**Caenorhabditis elegans cpf-2, RRM domain-containing protein**

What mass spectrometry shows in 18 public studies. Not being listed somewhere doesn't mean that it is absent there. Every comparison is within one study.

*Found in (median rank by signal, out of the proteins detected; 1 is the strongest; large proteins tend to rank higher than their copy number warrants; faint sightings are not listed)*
- gonad [#1200 of 2500 (1 study)]
- embryo [#1200 of 1900 (1 study)]
- whole organism [#1700 of 3800 (5 studies, 1400 to 2200)]
- young adult [#2000 of 5400 (1 study)]
- whole animal [#2500 of 5200 (2 studies, 2200 to 2900)]
- dauer larva [#2000 of 3100 (1 study)]
- whole body [#2600 of 5100 (4 studies, 2200 to 2800)]
- larva [#2300 of 3300 (1 study)]

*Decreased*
- insoluble fraction of lysate from non-synchronized hsp-17 deletion Caenorhabditis elegans heated at 37 °C | added Sip1 vs no added chaperone | quantified only in lysate alone (n=4)

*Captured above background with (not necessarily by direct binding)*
- streptavidin pull-downs of biotinylated proteins from whole Caenorhabditis elegans animals | DAF-16::TurboID pull-down in daf-2(e1370) vs control line pull-down | 50x (n=3)
- oligo(dT) pull-downs from young adult vhl-1(ok161) mutant Caenorhabditis elegans worms | UV-crosslinked vs non-crosslinked oligo(dT) capture, vhl-1(ok161) mutant | quantified only in vhl-1 crosslinked (n=2)

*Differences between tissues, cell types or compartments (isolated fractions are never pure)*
- Caenorhabditis elegans | gonad vs intestine, single-worm tissue | 6.8x higher (n=6)
- Caenorhabditis elegans | gonad vs intestine, tissue pooled from five worms | 2.7x higher (n=4)